BcDNA.LD23634 (BcDNA.LD23634), Drosophila melanogaster [Q9V3Y5]

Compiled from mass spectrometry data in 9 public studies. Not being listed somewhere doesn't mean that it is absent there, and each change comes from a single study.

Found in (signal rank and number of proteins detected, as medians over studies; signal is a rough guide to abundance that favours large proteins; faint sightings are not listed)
S2R+ cells; no. 1200 of 4200 (1 study)
embryo; no. 1100 of 1600 (1 study)
head; no. 2600 of 5800 (2 studies, 2400 to 2700)
testis; no. 3300 of 5700 (1 study)
prepupa; no. 4300 of 6900 (1 study)

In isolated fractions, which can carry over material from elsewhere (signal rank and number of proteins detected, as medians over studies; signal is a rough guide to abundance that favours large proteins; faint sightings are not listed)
embryo, nucleus; no. 350 of 3600 (1 study)
L2-4 cells, final pellet; no. 740 of 3300 (1 study)
Kc167 cells, nucleus; no. 960 of 3600 (1 study)